**Gzme, Granzyme E, Mus musculus [P08884]**

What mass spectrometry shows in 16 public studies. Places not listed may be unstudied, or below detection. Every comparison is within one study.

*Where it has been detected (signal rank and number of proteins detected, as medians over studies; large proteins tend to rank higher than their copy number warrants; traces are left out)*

* CD8+ T cells [no. 740 of 3700 (5 studies, 100 to 1200)]
* cytotoxic T cells [no. 1800 of 6700 (4 studies, 1200 to 2100)]
* T cells [no. 1900 of 7400 (1 study)]
* Th2 cells [no. 3500 of 7100 (1 study)]

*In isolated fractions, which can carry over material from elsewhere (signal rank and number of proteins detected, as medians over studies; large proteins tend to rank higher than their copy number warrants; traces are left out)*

* placenta, extracellular vesicles [no. 360 of 1200 (1 study)]

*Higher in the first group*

* primary CD4+ T cells from mice transduced with an empty vector; CD3/CD28 activation for 24 h vs non-stimulated, empty vector: quantified only in Control 24 h (n=4)
* primary CD4+ T cells from mice transduced with an empty vector; CD3/CD28 activation for 48 h vs non-stimulated, empty vector: quantified only in Control 48 h (n=4)
* mouse CD8 T cells activated and expanded in culture for 8 days; Dot1l knockout vs wild type: 44-fold (n=4)
* mouse CD8 T cells activated and expanded in culture for 8 days; SGC-0946 vs DMSO: 140-fold (n=4)
* in vitro activated cytotoxic T lymphocytes from mouse, maintained in IL-2; Usp30 knockout vs wild type, IL-2 maintained: 2.7-fold (n=4)
* in vitro activated cytotoxic T lymphocytes from mouse, maintained in IL-2; Usp30 knockout vs wild type, both restimulated with anti-CD3 for 4.5 h: 3.2-fold (n=4)
* in vitro activated cytotoxic T lymphocytes from mouse, maintained in IL-2; Usp30 knockout vs wild type, both restimulated with anti-CD3 for 4.5 h plus cycloheximide: 2.7-fold (n=4)
* cultured primary mouse mast cells; IgE and IL-33 vs untreated: quantified only in IgE + IL-33 (n=4)
* cultured primary mouse mast cells; IL-4 and IL-33 vs untreated: quantified only in IL-4 + IL-33 (n=4)
* murine T cells; hypoxia vs normoxia, wild type: 1.8-fold (n=4)

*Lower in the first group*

* primary CD4+ T cells from mice transduced with a Foxk1 vector vs primary CD4+ T cells from mice transduced with an empty vector; FOXK1 overexpression vs empty vector, both activated with CD3/CD28 for 24 h: 1.9-fold (n=4)
* primary CD4+ T cells from mice transduced with a Foxk1 vector vs primary CD4+ T cells from mice transduced with an empty vector; FOXK1 overexpression vs empty vector, both activated with CD3/CD28 for 48 h: 3.2-fold (n=4)
* CD8+ T cells from mouse spleen expanded ex vivo; CpG ODN 1668 vs vehicle control: 11-fold (n=5)
* anti-CD3-activated CD8 T cells from spleens of OT-I/Cas9 mice, expanded in culture; Tmed10 knockout vs non-targeting control sgRNA: 1.9-fold (n=6)
* conditioned medium of cultured pancreatic cancer cells derived from KPCP mouse tumors; BB94 vs DMSO: 2.3-fold (n=3)
* murine T cells; IRE1 knockout vs wild type: 2.3-fold (n=3)